# Uncharacterized protein (LAMC1) in Cavia porcellus

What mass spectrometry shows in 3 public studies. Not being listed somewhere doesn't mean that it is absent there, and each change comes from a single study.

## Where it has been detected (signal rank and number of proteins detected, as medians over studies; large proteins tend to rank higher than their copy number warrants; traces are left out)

• sclera: #140 of 6100 (1 study)
• choroid: #180 of 6700 (1 study)
• cochlea: #200 of 1300 (1 study)

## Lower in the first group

• left ventricle free wall of guinea pig hearts; aortic constriction plus isoproterenol heart failure vs sham control: 1.4x (n=4)